Os08g0137400 protein (Os08g0137400), Oryza sativa

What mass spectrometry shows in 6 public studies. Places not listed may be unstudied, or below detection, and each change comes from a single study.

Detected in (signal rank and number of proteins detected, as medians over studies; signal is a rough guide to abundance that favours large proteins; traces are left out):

- shoot: no. 1200 of 4300 (1 study)
- shoot (Oryza sativa with Rhizoctonia solani): no. 1200 of 4300 (1 study)
- seedling: no. 1300 of 4200 (1 study)
- leaf: no. 3900 of 7500 (3 studies, 2900 to 3900)

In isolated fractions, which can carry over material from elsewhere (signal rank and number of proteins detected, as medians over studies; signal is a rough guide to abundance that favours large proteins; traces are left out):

- shoot, extracellular vesicles: no. 250 of 3900 (1 study)
- shoot, extracellular vesicles (Oryza sativa with Rhizoctonia solani): no. 500 of 3300 (1 study)
- leaf, plasma membrane: no. 550 of 2000 (1 study)